Saccharomyces cerevisiae RPL1B – Large ribosomal subunit protein uL1B

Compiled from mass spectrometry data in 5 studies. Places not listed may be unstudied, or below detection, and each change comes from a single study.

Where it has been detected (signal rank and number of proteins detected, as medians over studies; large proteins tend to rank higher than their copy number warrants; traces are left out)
yeast bread (Triticum aestivum with Saccharomyces cerevisiae)	#350 of 1400 (1 study)

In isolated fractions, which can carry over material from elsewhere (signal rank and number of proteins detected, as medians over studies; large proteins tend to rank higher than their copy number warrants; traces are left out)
cultured cells, mitochondria	#200 of 3300 (2 studies, 180 to 220)

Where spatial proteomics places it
ribosome	yeast cells

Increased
nitrogen limitation (C/N 30) vs carbon limitation, in Saccharomyces cerevisiae chemostat cultures at dilution rate 0.2 per hour: 1.9x (n=2)
nitrogen limitation (C/N 50) vs carbon limitation, in Saccharomyces cerevisiae chemostat cultures at dilution rate 0.2 per hour: 2.5x (n=2)
nitrogen limitation (C/N 115) vs carbon limitation, in Saccharomyces cerevisiae chemostat cultures at dilution rate 0.2 per hour: 3.1x (n=2)
12 °C vs 30 °C, in Saccharomyces cerevisiae bioethanol strain Ethanol Red grown in anaerobic glucose-limited chemostats: 3.9x (n=3)